== vpr Minor extracellular protease Vpr, Bacillus subtilis ==

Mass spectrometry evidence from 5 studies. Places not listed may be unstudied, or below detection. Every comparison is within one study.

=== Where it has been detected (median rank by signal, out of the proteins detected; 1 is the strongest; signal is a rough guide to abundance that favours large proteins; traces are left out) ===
- endospores	no. 10 of 140 (1 study)
- pellicle biofilm	no. 810 of 2500 (1 study)
- cultured cells	no. 900 of 1700 (3 studies, 19 to 1000)

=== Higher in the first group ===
- pellicle biofilm of Bacillus subtilis NCIB 3610 | 20 h vs 8 h of biofilm growth | 1.7x (n=3)
- pellicle biofilm of Bacillus subtilis NCIB 3610 | 32 h vs 8 h of biofilm growth | 3.4x (n=3)